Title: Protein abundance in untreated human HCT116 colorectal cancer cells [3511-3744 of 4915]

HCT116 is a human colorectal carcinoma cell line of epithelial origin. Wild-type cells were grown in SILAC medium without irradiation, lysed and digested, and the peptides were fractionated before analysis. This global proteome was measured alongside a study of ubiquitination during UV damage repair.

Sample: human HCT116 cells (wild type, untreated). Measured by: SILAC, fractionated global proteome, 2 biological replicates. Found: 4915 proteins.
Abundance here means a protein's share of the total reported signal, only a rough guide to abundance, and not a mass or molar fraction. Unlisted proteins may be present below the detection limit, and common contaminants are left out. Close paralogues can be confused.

Protein FAM118B (FAM118B): 6.6 ppm; ORM1-like protein 2 (ORMDL2): 6.5 ppm, found in 1 of 2; Acyl-coenzyme A diphosphatase NUDT19 (NUDT19): 6.5 ppm; Inner centromere protein (INCENP): 6.5 ppm; TATA box-binding protein-like 2 (TBPL2/TBP): 6.5 ppm, found in 1 of 2; Nuclear factor 1 C-type (NFIC): 6.5 ppm; Remodeling and spacing factor 1 (RSF1): 6.5 ppm; LLGL scribble cell polarity complex component 2 (LLGL2): 6.5 ppm; TNF receptor-associated factor 2 (TRAF2): 6.5 ppm; Methyl-CpG-binding domain protein 3 (MBD3): 6.5 ppm; Gamma-tubulin complex component 2 (TUBGCP2): 6.5 ppm; rRNA-processing protein FCF1 homolog (FCF1): 6.5 ppm; Chromodomain-helicase-DNA-binding protein 2 (CHD2): 6.5 ppm; Stromal cell-derived factor 2 (SDF2): 6.5 ppm; Activating signal cointegrator 1 complex subunit 2 (ASCC2): 6.5 ppm; Large ribosomal subunit protein mL63 (MRPL57): 6.5 ppm; Cytotoxic granule associated RNA binding protein TIA1 (TIA1): 6.4 ppm; Ester hydrolase C11orf54 (C11orf54): 6.4 ppm; Nucleus accumbens-associated protein 1 (NACC1): 6.4 ppm; Oxaloacetate tautomerase FAHD2A, mitochondrial (FAHD2A/FAHD2B): 6.4 ppm; Cilia- and flagella-associated protein 74 (CFAP74): 6.4 ppm; Small ribosomal subunit protein uS11m (MRPS11): 6.4 ppm; ADP-ribosylation factor-binding protein GGA3 (GGA3): 6.4 ppm; Protein SCAF11 (SCAF11): 6.4 ppm; Sulfotransferase 1A1 (SULT1A1/SULT1A2): 6.4 ppm; Male-enhanced antigen 1 (MEA1): 6.4 ppm; Heat shock 70 kDa protein 12A (HSPA12A): 6.4 ppm; NADH dehydrogenase [ubiquinone] 1 alpha subcomplex assembly factor 3 (NDUFAF3): 6.4 ppm; Integrator complex subunit 11 (INTS11): 6.4 ppm; tRNA-splicing endonuclease subunit Sen34 (TSEN34): 6.4 ppm.
Protein SSXT (SS18): 6.4 ppm; Tether containing UBX domain for GLUT4 (ASPSCR1): 6.3 ppm; DNA polymerase beta (POLB): 6.3 ppm; MHC class II regulatory factor RFX1 (RFX1): 6.3 ppm; Peptide deformylase, mitochondrial (PDF): 6.3 ppm; Trinucleotide repeat-containing gene 6B protein (TNRC6B): 6.3 ppm; Protein FAM133B (FAM133B): 6.3 ppm; Stromal interaction molecule 2 (STIM2): 6.3 ppm; Serine/threonine-protein kinase N1 (PKN1): 6.3 ppm; Choline/ethanolaminephosphotransferase 1 (CEPT1): 6.3 ppm; Nucleolar MIF4G domain-containing protein 1 (NOM1): 6.3 ppm; E3 ubiquitin-protein ligase MARCHF5 (MARCHF5): 6.3 ppm; Dolichyl-diphosphooligosaccharide--protein glycosyltransferase subunit MAGT1 (MAGT1): 6.3 ppm; Ubiquinone biosynthesis monooxygenase COQ6, mitochondrial (COQ6): 6.3 ppm; N-alpha-acetyltransferase 16, NatA auxiliary subunit (NAA16): 6.2 ppm; MHC class I polypeptide-related sequence B (MICB): 6.2 ppm; FK506-binding protein 15 (FKBP15): 6.2 ppm; Branched-chain alpha-ketoacid dehydrogenase kinase (BCKDK): 6.2 ppm; Coiled-coil domain-containing protein 85B (CCDC85B): 6.2 ppm; Sodium/potassium-transporting ATPase subunit alpha-3 (ATP1A3): 6.2 ppm; Maspardin (SPG21): 6.2 ppm; Surfeit locus protein 2 (SURF2): 6.2 ppm; Origin recognition complex subunit 5 (ORC5): 6.2 ppm; Poliovirus receptor (PVR): 6.2 ppm; MICOS complex subunit MIC25 (CHCHD6): 6.2 ppm; Protein IMPACT (IMPACT): 6.2 ppm; Protein FMC1 homolog (FMC1): 6.2 ppm; COUP transcription factor 1 (NR2F1/NR2F2): 6.2 ppm; E3 ubiquitin-protein ligase SMURF2 (SMURF2): 6.2 ppm; TBC1 domain family member 5 (TBC1D5): 6.1 ppm.
Vacuolar protein sorting-associated protein 45 (VPS45): 6.1 ppm; Mucosa-associated lymphoid tissue lymphoma translocation protein 1 (MALT1): 6.1 ppm; Splicing factor, arginine/serine-rich 19 (SCAF1): 6.1 ppm; Ubiquitin carboxyl-terminal hydrolase 8 (USP8): 6.1 ppm; ERI1 exoribonuclease 3 (ERI3): 6.1 ppm; BAG family molecular chaperone regulator 4 (BAG4): 6.1 ppm; G1/S-specific cyclin-D1 (CCND1): 6.1 ppm; Thiosulfate sulfurtransferase (TST): 6.1 ppm; Large ribosomal subunit protein mL51 (MRPL51): 6.1 ppm; AMP deaminase 2 (AMPD2): 6.1 ppm; Type 1 phosphatidylinositol 4,5-bisphosphate 4-phosphatase (PIP4P1): 6.1 ppm; Ras-related protein Rab-5B (RAB5B): 6.1 ppm; E3 ubiquitin-protein ligase TRIM32 (TRIM32): 6 ppm; NADH dehydrogenase [ubiquinone] 1 alpha subcomplex subunit 12 (NDUFA12): 6 ppm; Leucine carboxyl methyltransferase 1 (LCMT1): 6 ppm; Epidermal growth factor receptor substrate 15 (EPS15): 6 ppm; DNA replication complex GINS protein PSF1 (GINS1): 6 ppm; Histone-lysine N-methyltransferase SETD2 (SETD2): 6 ppm, found in 1 of 2; L-2-hydroxyglutarate dehydrogenase, mitochondrial (L2HGDH): 6 ppm; Zinc finger protein 143 (ZNF143): 6 ppm; Guanylate kinase (GUK1): 6 ppm; Signal-induced proliferation-associated protein 1 (SIPA1): 6 ppm; Vacuolar protein sorting-associated protein 33B (VPS33B): 6 ppm; Microspherule protein 1 (MCRS1): 6 ppm; Ceroid-lipofuscinosis neuronal protein 6 (CLN6): 6 ppm; Protein PML (PML): 6 ppm; Heat shock 70 kDa protein 13 (HSPA13): 6 ppm; COMM domain-containing protein 2 (COMMD2): 6 ppm; Peroxisomal biogenesis factor 19 (PEX19/DCAF8): 6 ppm; CREB-binding protein (CREBBP): 6 ppm.
E3 ubiquitin-protein ligase Hakai (CBLL1): 6 ppm; Zinc finger CCCH domain-containing protein 4 (ZC3H4): 5.9 ppm; Splicing factor, suppressor of white-apricot homolog (SFSWAP): 5.9 ppm; Methylmalonyl-CoA mutase, mitochondrial (MMUT): 5.9 ppm; Zinc finger CCCH-type with G patch domain-containing protein (ZGPAT): 5.9 ppm; M-phase phosphoprotein 8 (MPHOSPH8): 5.9 ppm; DnaJ homolog subfamily C member 17 (DNAJC17): 5.9 ppm; Peripheral plasma membrane protein CASK (CASK): 5.9 ppm; E3 ubiquitin-protein ligase AMFR (AMFR): 5.9 ppm; Proto-oncogene tyrosine-protein kinase Src (SRC): 5.9 ppm; mRNA-decapping enzyme 1B (DCP1B): 5.9 ppm; Sodium bicarbonate cotransporter 3 (SLC4A7): 5.9 ppm; DNA-binding protein inhibitor ID-1 (ID1): 5.9 ppm; Transcription factor 7-like 2 (TCF7L2): 5.8 ppm; Periplakin (PPL): 5.8 ppm; Mediator of RNA polymerase II transcription subunit 1 (MED1): 5.8 ppm; Actin-related protein 8 (ACTR8): 5.8 ppm; Tonsoku-like protein (TONSL): 5.8 ppm; PHD finger protein 3 (PHF3): 5.8 ppm; Mediator of RNA polymerase II transcription subunit 23 (MED23): 5.8 ppm; Cytoplasmic phosphatidylinositol transfer protein 1 (PITPNC1): 5.8 ppm; Zinc finger protein-like 1 (ZFPL1): 5.8 ppm; CTD small phosphatase-like protein 2 (CTDSPL2): 5.8 ppm; Pleckstrin-2 (PLEK2): 5.8 ppm; Probable U3 small nucleolar RNA-associated protein 11 (UTP11): 5.8 ppm; DISP complex protein LRCH3 (LRCH3): 5.8 ppm; CAAX prenyl protease 2 (RCE1): 5.8 ppm; Acetyl-coenzyme A synthetase, cytoplasmic (ACSS2): 5.8 ppm; Tripartite motif-containing protein 16 (TRIM16/TRIM16L): 5.8 ppm; RNA-binding protein 33 (RBM33): 5.7 ppm.
Interferon-stimulated 20 kDa exonuclease-like 2 (ISG20L2): 5.7 ppm; Sphingolipid delta(4)-desaturase DES1 (DEGS1): 5.7 ppm; Retinoid-binding protein 7 (RBP7): 5.7 ppm; E3 SUMO-protein ligase CBX4 (CBX4): 5.7 ppm; E3 ubiquitin-protein ligase TRIM65 (TRIM65): 5.7 ppm; BRISC and BRCA1-A complex member 1 (BABAM1): 5.7 ppm; Reduced folate transporter (SLC19A1): 5.7 ppm; RNA binding protein fox-1 homolog 2 (RBFOX2/RBFOX1): 5.7 ppm; CBY1-interacting BAR domain-containing protein 1 (CIBAR1): 5.7 ppm; Phosphomevalonate kinase (PMVK): 5.7 ppm; Protein sprouty homolog 4 (SPRY4): 5.7 ppm; Protein O-mannose kinase (POMK): 5.7 ppm; DNA-directed RNA polymerase II subunit RPB11-a (POLR2J/POLR2J3/POLR2J2): 5.7 ppm; Surfeit locus protein 6 (SURF6): 5.7 ppm; Origin recognition complex subunit 2 (ORC2): 5.7 ppm; Breakpoint cluster region protein (BCR): 5.7 ppm; Egl nine homolog 1 (EGLN1): 5.6 ppm; Acid ceramidase (ASAH1): 5.6 ppm; YY1-associated factor 2 (YAF2): 5.6 ppm; Protein ARK2N (ARK2N): 5.6 ppm; DNA methyltransferase 1-associated protein 1 (DMAP1): 5.6 ppm; Polypeptide N-acetylgalactosaminyltransferase 1 (GALNT1): 5.6 ppm; Cytochrome c oxidase assembly factor 3 homolog, mitochondrial (COA3): 5.6 ppm; CCA tRNA nucleotidyltransferase 1, mitochondrial (TRNT1): 5.6 ppm; Activating transcription factor 7-interacting protein 1 (ATF7IP): 5.6 ppm; Fanconi anemia group D2 protein (FANCD2): 5.6 ppm; ELL-associated factor 1 (EAF1): 5.6 ppm; SH2 domain-containing protein 4A (SH2D4A): 5.6 ppm; Cysteine-rich PDZ-binding protein (CRIPT): 5.6 ppm; Diphthine methyl ester synthase (DPH5): 5.6 ppm.
Histone-lysine N-methyltransferase EHMT1 (EHMT1): 5.6 ppm; Endoplasmic reticulum metallopeptidase 1 (ERMP1): 5.5 ppm; WW domain-binding protein 2 (WBP2): 5.5 ppm; Terminal nucleotidyltransferase 4B (TENT4B): 5.5 ppm; V-type proton ATPase subunit S1 (ATP6AP1): 5.5 ppm; FLYWCH family member 2 (FLYWCH2): 5.5 ppm; Membrane-bound acylglycerophosphatidylinositol O-acyltransferase MBOAT7 (MBOAT7): 5.5 ppm; Conserved oligomeric Golgi complex subunit 8 (COG8): 5.5 ppm; Cartilage-associated protein (CRTAP): 5.5 ppm; Etoposide-induced protein 2.4 homolog (EI24): 5.5 ppm; D-beta-hydroxybutyrate dehydrogenase, mitochondrial (BDH1): 5.5 ppm; 2-aminoethanethiol dioxygenase (ADO): 5.4 ppm; Rhomboid domain-containing protein 2 (RHBDD2): 5.4 ppm; AN1-type zinc finger protein 5 (ZFAND5): 5.4 ppm; Hydroxymethylglutaryl-CoA lyase, mitochondrial (HMGCL): 5.4 ppm; Integrin beta-5 (ITGB5): 5.4 ppm; Origin recognition complex subunit 3 (ORC3): 5.4 ppm; Retinoid-inducible serine carboxypeptidase (SCPEP1): 5.4 ppm; tRNA-splicing endonuclease subunit Sen15 (TSEN15): 5.4 ppm; Intraflagellar transport protein 27 homolog (IFT27): 5.3 ppm; Transmembrane protein 201 (TMEM201): 5.3 ppm; 5-cytosine rRNA methyltransferase NSUN4 (NSUN4): 5.3 ppm; Negative regulator of P-body association (NBDY): 5.3 ppm; Transcription factor Sp3 (SP3): 5.3 ppm; Ubiquitin carboxyl-terminal hydrolase 48 (USP48): 5.3 ppm; Spindle and kinetochore-associated protein 3 (SKA3): 5.3 ppm; 2-(3-amino-3-carboxypropyl)histidine synthase subunit 1 (DPH1): 5.3 ppm; Spectrin beta chain, non-erythrocytic 2 (SPTBN2): 5.3 ppm; Serine/threonine-protein kinase Chk2 (CHEK2): 5.3 ppm; Ribonucleoside-diphosphate reductase subunit M2 B (RRM2B): 5.3 ppm.
Serine/threonine-protein kinase VRK2 (VRK2): 5.3 ppm; Soluble calcium-activated nucleotidase 1 (CANT1): 5.3 ppm; Pyrroline-5-carboxylate reductase 3 (PYCR3): 5.3 ppm; Dolichyl-phosphate beta-glucosyltransferase (ALG5): 5.3 ppm; Riboflavin kinase (RFK): 5.3 ppm; Caspase-3 (CASP3): 5.3 ppm; Signal transducing adapter molecule 2 (STAM2): 5.3 ppm; Rab9 effector protein with kelch motifs (RABEPK): 5.2 ppm; 5'-AMP-activated protein kinase subunit gamma-1 (PRKAG1): 5.2 ppm; RING finger protein 214 (RNF214): 5.2 ppm; Chronophin (PDXP): 5.2 ppm; NF-kappa-B-activating protein (NKAP): 5.2 ppm; Major facilitator superfamily domain-containing protein 10 (MFSD10): 5.2 ppm; Thioredoxin domain-containing protein 9 (TXNDC9): 5.2 ppm; PCNA-associated factor (PCLAF): 5.2 ppm; Dual specificity protein phosphatase 23 (DUSP23): 5.2 ppm; 2-(3-amino-3-carboxypropyl)histidine synthase subunit 2 (DPH2): 5.2 ppm; Partitioning defective 6 homolog beta (PARD6B): 5.2 ppm; Zinc transporter 7 (SLC30A7): 5.2 ppm, found in 1 of 2; Armadillo repeat-containing protein 8 (ARMC8): 5.2 ppm; Secernin-2 (SCRN2): 5.2 ppm; Disks large-associated protein 4 (DLGAP4): 5.1 ppm; Kinetochore protein Nuf2 (NUF2): 5.1 ppm; Amyloid beta precursor protein binding family B member 2 (APBB2): 5.1 ppm; Ras GTPase-activating protein 1 (RASA1): 5.1 ppm; Tyrosine-protein phosphatase non-receptor type 12 (PTPN12): 5.1 ppm; Zinc finger CCHC domain-containing protein 7 (ZCCHC7): 5.1 ppm; Envoplakin (EVPL): 5.1 ppm; CD63 antigen (CD63): 5.1 ppm, found in 1 of 2; Spindlin-1 (SPIN1): 5 ppm.
Zinc finger CCCH domain-containing protein 7B (ZC3H7B): 5 ppm; Lysosomal Pro-X carboxypeptidase (PRCP): 5 ppm; Dystonin (DST): 5 ppm; Ankyrin repeat and SAM domain-containing protein 1A (ANKS1A): 5 ppm; HAUS augmin-like complex subunit 8 (HAUS8): 5 ppm; NF-kappa-B essential modulator (IKBKG): 5 ppm; SPRY domain-containing protein 7 (SPRYD7): 5 ppm; Vesicle-associated membrane protein 7 (VAMP7): 5 ppm; Melanoma inhibitory activity protein 2 (MIA2): 5 ppm; STING ER exit protein (STEEP1): 5 ppm; Ribonuclease P/MRP protein subunit POP5 (POP5): 5 ppm; Protein misato homolog 1 (MSTO1): 5 ppm; Golgi-resident adenosine 3',5'-bisphosphate 3'-phosphatase (BPNT2): 5 ppm; Histone deacetylase complex subunit SAP130 (SAP130): 5 ppm; Adenosine 5'-monophosphoramidase HINT3 (HINT3): 5 ppm; Choline/ethanolamine transporter FLVCR1 (FLVCR1): 5 ppm; Inactive hydroxysteroid dehydrogenase-like protein 1 (HSDL1): 4.9 ppm; Long-chain-fatty-acid--CoA ligase 1 (ACSL1): 4.9 ppm; Ubiquitin carboxyl-terminal hydrolase 33 (USP33): 4.9 ppm; Phosphatidate cytidylyltransferase, mitochondrial (TAMM41): 4.9 ppm; Synaptosomal-associated protein 47 (SNAP47): 4.9 ppm; Large ribosomal subunit protein uL30m (MRPL30): 4.9 ppm; Ashwin (C2orf49): 4.9 ppm; Flotillin-1 (FLOT1): 4.9 ppm.